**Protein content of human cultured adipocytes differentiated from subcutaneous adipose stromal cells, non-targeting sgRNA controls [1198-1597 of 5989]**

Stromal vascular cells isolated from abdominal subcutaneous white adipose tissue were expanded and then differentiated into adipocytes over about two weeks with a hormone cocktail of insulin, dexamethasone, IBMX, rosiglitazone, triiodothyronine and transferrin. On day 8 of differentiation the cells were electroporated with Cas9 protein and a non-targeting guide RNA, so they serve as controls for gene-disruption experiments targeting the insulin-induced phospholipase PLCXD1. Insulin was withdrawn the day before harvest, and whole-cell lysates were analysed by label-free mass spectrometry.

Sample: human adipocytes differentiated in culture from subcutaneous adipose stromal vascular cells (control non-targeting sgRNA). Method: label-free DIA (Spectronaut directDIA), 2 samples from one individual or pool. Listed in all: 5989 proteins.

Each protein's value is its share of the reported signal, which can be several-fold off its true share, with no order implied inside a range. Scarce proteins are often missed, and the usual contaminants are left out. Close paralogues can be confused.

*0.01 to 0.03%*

| gene | protein name |
| --- | --- |
| ABCA8 | ABC-type organic anion transporter ABCA8 |
| ABCB7 | Iron-sulfur clusters transporter ABCB7, mitochondrial |
| ACADSB | Short/branched chain specific acyl-CoA dehydrogenase, mitochondrial |
| ACOT9 | Acyl-coenzyme A thioesterase 9, mitochondrial |
| ACTR10 | Actin-related protein 10 |
| ACTR1B | Beta-centractin |
| ACYP2 | Acylphosphatase-2 |
| ADIPOQ | Adiponectin |
| ADIRF | Adipogenesis regulatory factor |
| ADPGK | ADP-dependent glucokinase |
| AGO1 | Isoform of Q9UL18, Protein argonaute-1 |
| AGPS | Alkyldihydroxyacetonephosphate synthase, peroxisomal |
| AHNAK | Neuroblast differentiation-associated protein AHNAK |
| AHSA1 | Activator of 90 kDa heat shock protein ATPase homolog 1 |
| AIFM2 | Ferroptosis suppressor protein 1 |
| AKT2 | RAC-beta serine/threonine-protein kinase |
| ALDH1L2 | Mitochondrial 10-formyltetrahydrofolate dehydrogenase |
| AMDHD2 | N-acetylglucosamine-6-phosphate deacetylase |
| ANGPTL2 | Angiopoietin-related protein 2 |
| ANP32B | Acidic leucine-rich nuclear phosphoprotein 32 family member B |
| AP1M1 | AP-1 complex subunit mu-1 |
| ARL2 | ADP-ribosylation factor-like protein 2 |
| ARMC1 | Armadillo repeat-containing protein 1 |
| ASL | Argininosuccinate lyase |
| ATP2A2 | Sarcoplasmic/endoplasmic reticulum calcium ATPase 2 |
| ATP6V0A1 | V-type proton ATPase 116 kDa subunit a 1 |
| ATP6V1G1 | V-type proton ATPase subunit G 1 |
| ATP6V1H | V-type proton ATPase subunit H |
| BAD | Bcl2-associated agonist of cell death |
| BAG3 | BAG family molecular chaperone regulator 3 |
| BAG6 | Large proline-rich protein BAG6 |
| BCAP31 | B-cell receptor-associated protein 31 |
| BCKDHA | 2-oxoisovalerate dehydrogenase subunit alpha, mitochondrial |
| BCLAF1 | Bcl-2-associated transcription factor 1 |
| BDH2 | Dehydrogenase/reductase SDR family member 6 |
| BNIP3L | BCL2/adenovirus E1B 19 kDa protein-interacting protein 3-like |
| BOLA2 | BolA-like protein 2 |
| BYSL | Bystin |
| CACNA2D1 | Voltage-dependent calcium channel subunit alpha-2/delta-1 |
| CASK | Peripheral plasma membrane protein CASK |
| CBX3 | Chromobox protein homolog 3 |
| CDK5RAP3 | CDK5 regulatory subunit-associated protein 3 |
| CDKN2A | Cyclin-dependent kinase inhibitor 2A |
| CHI3L2 | Chitinase-3-like protein 2 |
| CHMP7 | Charged multivesicular body protein 7 |
| CLIC4 | Chloride intracellular channel protein 4 |
| CLPP | ATP-dependent Clp protease proteolytic subunit, mitochondrial |
| CNOT3 | CCR4-NOT transcription complex subunit 3 |
| CNP | 2',3'-cyclic-nucleotide 3'-phosphodiesterase |
| COPG2 | Coatomer subunit gamma-2 |
| COTL1 | Coactosin-like protein |
| CTNNA1 | Catenin alpha-1 |
| CTNND1 | Isoform of O60716, Catenin delta-1 |
| CTTN | Src substrate cortactin |
| CUL1 | Cullin-1 |
| CYP1B1 | Cytochrome P450 1B1 |
| CZIB | CXXC motif containing zinc binding protein |
| DAG1 | Dystroglycan 1 |
| DCLK1 | Serine/threonine-protein kinase DCLK1 |
| DDAH1 | N(G),N(G)-dimethylarginine dimethylaminohydrolase 1 |
| DDX19A | ATP-dependent RNA helicase DDX19A |
| DDX5 | Probable ATP-dependent RNA helicase DDX5 |
| DDX6 | Probable ATP-dependent RNA helicase DDX6 |
| DHX15 | ATP-dependent RNA helicase DHX15 |
| DIP2C | Disco-interacting protein 2 homolog C |
| DNAJC3 | DnaJ homolog subfamily C member 3 |
| ECHDC1 | Ethylmalonyl-CoA decarboxylase |
| EIF1 | Eukaryotic translation initiation factor 1 |
| EIF3G | Eukaryotic translation initiation factor 3 subunit G |
| EIF4G2 | Eukaryotic translation initiation factor 4 gamma 2 |
| ENOPH1 | Enolase-phosphatase E1 |
| ENY2 | Transcription and mRNA export factor ENY2 |
| ESYT2 | Extended synaptotagmin-2 |
| ETFDH | Electron transfer flavoprotein-ubiquinone oxidoreductase, mitochondrial |
| ETHE1 | Persulfide dioxygenase ETHE1, mitochondrial |
| FAH | Fumarylacetoacetase |
| FARSB | Phenylalanine--tRNA ligase beta subunit |
| FBN1 | Fibrillin-1 |
| FDPS | Farnesyl pyrophosphate synthase |
| FLOT2 | Flotillin-2 |
| GART | Trifunctional purine biosynthetic protein adenosine-3 |
| GCDH | Glutaryl-CoA dehydrogenase, mitochondrial |
| GIT2 | ARF GTPase-activating protein GIT2 |
| GNG12 | Guanine nucleotide-binding protein G(I)/G(S)/G(O) subunit gamma-12 |
| GNPAT | Dihydroxyacetone phosphate acyltransferase |
| GOLGA3 | Golgin subfamily A member 3 |
| GOLT1B | Vesicle transport protein GOT1B |
| GPAM | Glycerol-3-phosphate acyltransferase 1, mitochondrial |
| GPC1 | Glypican-1 |
| GPSM1 | G-protein-signaling modulator 1 |
| GPX7 | Glutathione peroxidase 7 |
| HACD3 | Very-long-chain (3R)-3-hydroxyacyl-CoA dehydratase 3 |
| HAGH | Hydroxyacylglutathione hydrolase, mitochondrial |
| HNRNPH3 | Heterogeneous nuclear ribonucleoprotein H3 |
| HNRNPM | Heterogeneous nuclear ribonucleoprotein M |
| HPCAL1 | Isoform of P37235, Hippocalcin-like protein 1 |
| HSPBP1 | Hsp70-binding protein 1 |
| HSPH1 | Heat shock protein 105 kDa |
| HYPK | Huntingtin-interacting protein K |
| ILK | Scaffold protein ILK |
| IMPA1 | Inositol monophosphatase 1 |
| KARS1 | Lysine--tRNA ligase |
| LACTB2 | Endoribonuclease LACTB2 |
| LIMA1 | LIM domain and actin-binding protein 1 |
| LIMK1 | LIM domain kinase 1 |
| LIMS1 | LIM and senescent cell antigen-like-containing domain protein 1 |
| LIN7A | Protein lin-7 homolog A |
| LLGL1 | Lethal(2) giant larvae protein homolog 1 |
| LNPEP | Leucyl-cystinyl aminopeptidase |
| LPL | Lipoprotein lipase |
| MAN2B2 | Epididymis-specific alpha-mannosidase |
| MAOA | Amine oxidase [flavin-containing] A |
| MAPK3 | Mitogen-activated protein kinase 3 |
| MAPK9 | Mitogen-activated protein kinase 9 |
| MAPRE1 | Microtubule-associated protein RP/EB family member 1 |
| MCU | Calcium uniporter protein, mitochondrial |
| ME1 | NADP-dependent malic enzyme |
| MEMO1 | Protein MEMO1 |
| METAP1 | Methionine aminopeptidase 1 |
| MGLL | Monoglyceride lipase |
| MKKS | Alternative protein MKKS |
| MMUT | Methylmalonyl-CoA mutase, mitochondrial |
| MPDU1 | Mannose-P-dolichol utilization defect 1 protein |
| MRPL11 | Large ribosomal subunit protein uL11m |
| MRPL47 | Large ribosomal subunit protein uL29m |
| MRPS12 | Small ribosomal subunit protein uS12m |
| MTX2 | Metaxin-2 |
| MVP | Major vault protein |
| MYADM | Myeloid-associated differentiation marker |
| NADK2 | NAD kinase 2, mitochondrial |
| NAGLU | Alpha-N-acetylglucosaminidase |
| NANS | N-acetylneuraminate-9-phosphate synthase |
| NAP1L1 | Nucleosome assembly protein 1-like 1 |
| NAPA | Alpha-soluble NSF attachment protein |
| NDUFA5 | NADH dehydrogenase [ubiquinone] 1 alpha subcomplex subunit 5 |
| NDUFB11 | NADH dehydrogenase [ubiquinone] 1 beta subcomplex subunit 11, mitochondrial |
| NDUFB4 | NADH dehydrogenase [ubiquinone] 1 beta subcomplex subunit 4 |
| NDUFV2 | NADH dehydrogenase [ubiquinone] flavoprotein 2, mitochondrial |
| NIPSNAP1 | Protein NipSnap homolog 1 |
| NOTCH2 | Neurogenic locus notch homolog protein 2 |
| NRAS | GTPase NRas |
| NRM | Nurim |
| NUDT16 | U8 snoRNA-decapping enzyme |
| NUDT9 | ADP-ribose pyrophosphatase, mitochondrial |
| NUP160 | Nuclear pore complex protein Nup160 |
| OSBP | Oxysterol-binding protein 1 |
| OSBPL8 | Oxysterol-binding protein-related protein 8 |
| OSTF1 | Osteoclast-stimulating factor 1 |
| OVCA2 | Esterase OVCA2 |
| P3H4 | Endoplasmic reticulum protein SC65 |
| PA2G4 | Proliferation-associated protein 2G4 |
| PABPN1/BCL2L2 | Polyadenylate-binding protein 2 |
| PACSIN3 | Protein kinase C and casein kinase substrate in neurons protein 3 |
| PCBD1 | Pterin-4-alpha-carbinolamine dehydratase |
| PCCB | Propionyl-CoA carboxylase beta chain, mitochondrial |
| PDCD4 | Programmed cell death protein 4 |
| PDCD5 | Programmed cell death protein 5 |
| PDHB | Pyruvate dehydrogenase E1 component subunit beta, mitochondrial |
| PDIA4 | Isoform of P13667, Protein disulfide-isomerase |
| PDLIM1 | PDZ and LIM domain protein 1 |
| PDLIM4 | PDZ and LIM domain protein 4 |
| PDXDC1 | Pyridoxal-dependent decarboxylase domain-containing protein 1 |
| PECR | Peroxisomal trans-2-enoyl-CoA reductase |
| PFAS | Phosphoribosylformylglycinamidine synthase |
| PGM3 | Phosphoacetylglucosamine mutase |
| PHF5A | PHD finger-like domain-containing protein 5A |
| PI4K2A | Phosphatidylinositol 4-kinase type 2-alpha |
| PIP4K2A | Phosphatidylinositol 5-phosphate 4-kinase type-2 alpha |
| PLIN2 | Perilipin-2 |
| PLPP3 | Phospholipid phosphatase 3 |
| PLS3 | Plastin-3 |
| PML | Protein PML |
| POFUT1 | GDP-fucose protein O-fucosyltransferase 1 |
| PPM1B | Protein phosphatase 1B |
| PPM1F | Protein phosphatase 1F |
| PPP1CB | Serine/threonine-protein phosphatase PP1-beta catalytic subunit |
| PPP2R5E | Serine/threonine-protein phosphatase 2A 56 kDa regulatory subunit epsilon isoform |
| PPP3CA | Protein phosphatase 3 catalytic subunit alpha |
| PPP3CB | Serine/threonine-protein phosphatase 2B catalytic subunit beta isoform |
| PRPS1 | Ribose-phosphate pyrophosphokinase 1 |
| PSMA1 | Proteasome subunit alpha type-1 |
| PSMB10 | Proteasome subunit beta type-10 |
| PSMD10 | 26S proteasome non-ATPase regulatory subunit 10 |
| PSMD11 | 26S proteasome non-ATPase regulatory subunit 11 |
| PSMD14 | 26S proteasome non-ATPase regulatory subunit 14 |
| PSMD9 | 26S proteasome non-ATPase regulatory subunit 9 |
| PTGIS | Prostacyclin synthase |
| PTK2 | Focal adhesion kinase 1 |
| PTPN9 | Tyrosine-protein phosphatase non-receptor type 9 |
| PUF60 | Poly(U)-binding-splicing factor PUF60 |
| RAB10 | Ras-related protein Rab-10 |
| RAB3GAP1 | Rab3 GTPase-activating protein catalytic subunit |
| RAB3GAP2 | Rab3 GTPase-activating protein non-catalytic subunit |
| RALB | Isoform of P11234, Small monomeric GTPase |
| RBM14 | RNA-binding protein 14 |
| RBM39 | RNA-binding protein 39 |
| RBMX | RNA-binding motif protein, X chromosome |
| RHOT1 | Mitochondrial Rho GTPase 1 |
| RIC8A | Chaperone Ric-8A |
| RNH1 | Ribonuclease inhibitor |
| RPL29 | Large ribosomal subunit protein eL29 |
| RPL37A | Large ribosomal subunit protein eL43 |
| RPRD1B | Regulation of nuclear pre-mRNA domain-containing protein 1B |
| RPS19 | Small ribosomal subunit protein eS19 |
| RRAGC | Ras-related GTP-binding protein C |
| RUFY1 | RUN and FYVE domain-containing protein 1 |
| S100A6 | Protein S100-A6 |
| SAFB | Scaffold attachment factor B1 |
| SAMD4B | Protein Smaug homolog 2 |
| SBDS | Ribosome maturation protein SBDS |
| SCAMP3 | Secretory carrier-associated membrane protein 3 |
| SCO1 | Protein SCO1 homolog, mitochondrial |
| SCO2 | Protein SCO2 homolog, mitochondrial |
| SEC24C | Protein transport protein Sec24C |
| SEC61B | Protein transport protein Sec61 subunit beta |
| SERPINE2 | Glia-derived nexin |
| SERPINF1 | Pigment epithelium-derived factor |
| SHMT2 | Serine hydroxymethyltransferase, mitochondrial |
| SLC17A5 | Sialin |
| SLC25A12 | Electrogenic aspartate/glutamate antiporter SLC25A12, mitochondrial |
| SLC25A22 | Mitochondrial glutamate carrier 1 |
| SLC35F6 | Solute carrier family 35 member F6 |
| SLC37A3 | Sugar phosphate exchanger 3 |
| SNRPD1 | Small nuclear ribonucleoprotein Sm D1 |
| SNRPF | Small nuclear ribonucleoprotein F |
| SNX12 | Sorting nexin-12 |
| SNX4 | Sorting nexin-4 |
| SPCS2 | Signal peptidase complex subunit 2 |
| SPCS3 | Signal peptidase complex subunit 3 |
| SQSTM1 | Sequestosome-1 |
| SRRT | Serrate RNA effector molecule homolog |
| ST13 | Hsc70-interacting protein |
| STAM | Signal transducing adapter molecule 1 |
| STRAP | Serine-threonine kinase receptor-associated protein |
| SUMO2 | Small ubiquitin-related modifier 2 |
| TAGLN | Transgelin |
| TARS1 | Threonine--tRNA ligase 1, cytoplasmic |
| THRAP3 | Thyroid hormone receptor-associated protein 3 |
| TICAM2/TMED7 | TIR domain-containing adapter molecule 2 |
| TIMP2 | Metalloproteinase inhibitor 2 |
| TIMP3 | Metalloproteinase inhibitor 3 |
| TM9SF3 | Transmembrane 9 superfamily member 3 |
| TMED2 | Transmembrane emp24 domain-containing protein 2 |
| TMED3 | Transmembrane emp24 domain-containing protein 3 |
| TMEM11 | Transmembrane protein 11, mitochondrial |
| TMEM205 | Transmembrane protein 205 |
| TMX4 | Thioredoxin-related transmembrane protein 4 |
| TRAM1 | Translocating chain-associated membrane protein 1 |
| TXNDC12 | Thioredoxin domain-containing protein 12 |
| TXNDC9 | Thioredoxin domain-containing protein 9 |
| TXNL1 | Thioredoxin-like protein 1 |
| U2AF2 | Splicing factor U2AF 65 kDa subunit |
| UAP1 | UDP-N-acetylhexosamine pyrophosphorylase |
| UAP1L1 | UDP-N-acetylhexosamine pyrophosphorylase-like protein 1 |
| UBR4 | E3 ubiquitin-protein ligase UBR4 |
| UCHL3 | Ubiquitin carboxyl-terminal hydrolase isozyme L3 |
| UFC1 | Ubiquitin-fold modifier-conjugating enzyme 1 |
| UMPS | Uridine 5'-monophosphate synthase |
| UQCRH | Cytochrome b-c1 complex subunit 6, mitochondrial |
| VARS1 | Valine--tRNA ligase |
| XPNPEP1 | Xaa-Pro aminopeptidase 1 |
| YAP1 | Transcriptional coactivator YAP1 |
| YKT6 | Synaptobrevin homolog YKT6 |
| ZFYVE19 | Abscission/NoCut checkpoint regulator |

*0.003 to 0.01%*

| gene name | protein |
| --- | --- |
| AASS | Alpha-aminoadipic semialdehyde synthase, mitochondrial |
| ABHD10 | Palmitoyl-protein thioesterase ABHD10, mitochondrial |
| ABHD5 | 1-acylglycerol-3-phosphate O-acyltransferase ABHD5 |
| ACAP2 | Arf-GAP with coiled-coil, ANK repeat and PH domain-containing protein 2 |
| ACBD3 | Golgi resident protein GCP60 |
| ACTL6A | Actin-like protein 6A |
| ALG11 | GDP-Man:Man(3)GlcNAc(2)-PP-Dol alpha-1,2-mannosyltransferase |
| ANO10 | Anoctamin-10 |
| AP1G1 | AP-1 complex subunit gamma-1 |
| APOL2 | Isoform of Q9BQE5, Apolipoprotein L2 |
| ARMT1 | Damage-control phosphatase ARMT1 |
| ATP6V0D1 | V-type proton ATPase subunit d 1 |
| ATP6V1E1 | V-type proton ATPase subunit E 1 |
| ATXN10 | Ataxin-10 |
| BASP1 | Brain acid soluble protein 1 |
| C1QBP | Complement component 1 Q subcomponent-binding protein, mitochondrial |
| CALD1 | Caldesmon |
| CD109 | CD109 antigen |
| CLU | Clusterin |
| CNPY2 | Protein canopy homolog 2 |
| CNPY4 | Protein canopy homolog 4 |
| COL5A1 | Collagen alpha-1(V) chain |
| COMMD10 | COMM domain-containing protein 10 |
| COPS6 | COP9 signalosome complex subunit 6 |
| COQ5 | 2-methoxy-6-polyprenyl-1,4-benzoquinol methylase, mitochondrial |
| COX5A | Cytochrome c oxidase subunit 5A, mitochondrial |
| CSRP1 | Cysteine and glycine-rich protein 1 |
| CTHRC1 | Collagen triple helix repeat-containing protein 1 |
| DBT | Lipoamide acyltransferase component of branched-chain alpha-keto acid dehydrogenase complex, mitochondrial |
| DCP1A | mRNA-decapping enzyme 1A |
| DDX46 | Probable ATP-dependent RNA helicase DDX46 |
| EHD3 | EH domain-containing protein 3 |
| EIF3M | Eukaryotic translation initiation factor 3 subunit M |
| EIF4G1 | Eukaryotic translation initiation factor 4 gamma 1 |
| EIPR1 | EARP and GARP complex-interacting protein 1 |
| ELAVL1 | ELAV-like protein 1 |
| ENSG00000276612 | ENSG00000276612 readthrough, Utp12 domain-containing protein |
| FGL2 | Fibroleukin |
| FOCAD | Isoform of Q5VW36, DUF3730 domain-containing protein |
| GBF1 | Golgi-specific brefeldin A-resistance guanine nucleotide exchange factor 1 |
| GJA1 | Gap junction alpha-1 protein |
| GLA | Alpha-galactosidase A |
| GLS | Glutaminase kidney isoform, mitochondrial |
| GMPR2 | GMP reductase 2 |
| GPT | Alanine aminotransferase 1 |
| GSS | Glutathione synthetase |
| GTPBP1 | GTP-binding protein 1 |
| H2AZ1/H2AZ2 | Histone H2A.Z |
| HACL1 | 2-hydroxyacyl-CoA lyase 1 |
| HBS1L | HBS1-like protein |
| HDHD5 | Haloacid dehalogenase-like hydrolase domain-containing 5 |
| HEPHL1 | Ferroxidase HEPHL1 |
| HLA-A | HLA class I histocompatibility antigen, A alpha chain |
| HM13 | Signal peptide peptidase |
| HSD17B12 | Very-long-chain 3-oxoacyl-CoA reductase |
| HSDL2 | Hydroxysteroid dehydrogenase-like protein 2 |
| IDH3G | Isocitrate dehydrogenase [NAD] subunit gamma, mitochondrial |
| IFI16 | Gamma-interferon-inducible protein 16 |
| IMPDH1 | Inosine-5'-monophosphate dehydrogenase 1 |
| ITFG1 | T-cell immunomodulatory protein |
| LARS1 | Leucine--tRNA ligase, cytoplasmic |
| MAGOH/MAGOHB | Protein mago nashi homolog |
| MARS1 | Methionine--tRNA ligase, cytoplasmic |
| MAT2B | Methionine adenosyltransferase 2 subunit beta |
| METTL26 | Methyltransferase-like 26 |
| MFAP4 | Microfibril-associated glycoprotein 4 |
| MFGE8 | Lactadherin |
| MPC2 | Mitochondrial pyruvate carrier 2 |
| MRPL45 | Large ribosomal subunit protein mL45 |
| MRPS27 | Small ribosomal subunit protein mS27 |
| MTX1 | Metaxin-1 |
| MVK | Mevalonate kinase |
| NAP1L4 | Isoform of Q99733, Nucleosome assembly protein 1-like 4 |
| NAXE | NAD(P)H-hydrate epimerase |
| NCSTN | Nicastrin |
| NDUFA2 | NADH dehydrogenase [ubiquinone] 1 alpha subcomplex subunit 2 |
| NDUFS3 | NADH dehydrogenase [ubiquinone] iron-sulfur protein 3, mitochondrial |
| NQO2 | Ribosyldihydronicotinamide dehydrogenase [quinone] |
| NRDC | Nardilysin |
| NUDT19 | Acyl-coenzyme A diphosphatase NUDT19 |
| NUP155 | Nuclear pore complex protein Nup155 |
| NUP93 | Nuclear pore complex protein Nup93 |
| OTULIN | Ubiquitin thioesterase otulin |
| PAAF1 | Proteasomal ATPase-associated factor 1 |
| PCK2 | Phosphoenolpyruvate carboxykinase [GTP], mitochondrial |
| PITPNA | Phosphatidylinositol transfer protein alpha isoform |
| POGLUT3 | Protein O-glucosyltransferase 3 |
| POLR1C | DNA-directed RNA polymerases I and III subunit RPAC1 |
| PPL | Periplakin |
| PPP2R5C | Serine/threonine-protein phosphatase 2A 56 kDa regulatory subunit gamma isoform |
| PPP6R3 | Serine/threonine-protein phosphatase 6 regulatory subunit 3 |
| PRKAB1 | 5'-AMP-activated protein kinase subunit beta-1 |
| PSMC6 | 26S proteasome regulatory subunit 10B |
| PSMD3 | 26S proteasome non-ATPase regulatory subunit 3 |
| RAB2A | Ras-related protein Rab-2A |
| RAP2B | Ras-related protein Rap-2b |
| RCC2 | Protein RCC2 |
| RDH11 | Retinol dehydrogenase 11 |
| RETREG2 | Reticulophagy regulator 2 |
| RPL13 | Large ribosomal subunit protein eL13 |
| RPL17 | Large ribosomal subunit protein uL22 |
| RPL36 | Large ribosomal subunit protein eL36 |
| RPL4 | Large ribosomal subunit protein uL4 |
| RPS5 | Small ribosomal subunit protein uS7 |
| RPS6 | Small ribosomal subunit protein eS6 |
| RRAS | Ras-related protein R-Ras |
| SACM1L | Phosphatidylinositol-3-phosphatase SAC1 |
| SDHA | Succinate dehydrogenase [ubiquinone] flavoprotein subunit, mitochondrial |
| SEC16A | Protein transport protein Sec16A |
| SEC24D | Protein transport protein Sec24D |
| SEPTIN11 | Septin-11 |
| SLC44A1 | Choline transporter-like protein 1 |
| SNRPD3 | Small nuclear ribonucleoprotein Sm D3 |
| SNX2 | Sorting nexin-2 |
| SPAG9 | C-Jun-amino-terminal kinase-interacting protein 4 |
| SRPRA | Signal recognition particle receptor subunit alpha |
| STK38 | Serine/threonine-protein kinase 38 |
| SULT1A1 | Sulfotransferase 1A1 |
| TAPBP | Tapasin |
| TIMM50 | Mitochondrial import inner membrane translocase subunit TIM50 |
| TIMMDC1 | Complex I assembly factor TIMMDC1, mitochondrial |
| TMED1 | Transmembrane emp24 domain-containing protein 1 |
| TMEM120A | Transmembrane protein 120A |
| TMTC3 | Protein O-mannosyl-transferase TMTC3 |
| TOMM70 | Mitochondrial import receptor subunit TOM70 |
| TRIP6 | Thyroid receptor-interacting protein 6 |
| TRIQK | Triple QxxK/R motif-containing protein |
| TSC22D2 | TSC22 domain family protein 2 |
| UACA | Uveal autoantigen with coiled-coil domains and ankyrin repeats |
| UBE2L6 | Ubiquitin/ISG15-conjugating enzyme E2 L6 |
| UGP2 | Isoform of Q16851, UTP--glucose-1-phosphate uridylyltransferase |
| VBP1 | Prefoldin subunit 3 |
| VCL | Vinculin |
| VTI1B | Vesicle transport through interaction with t-SNAREs homolog 1B |
| WASHC4 | WASH complex subunit 4 |
| YARS2 | Tyrosine--tRNA ligase, mitochondrial |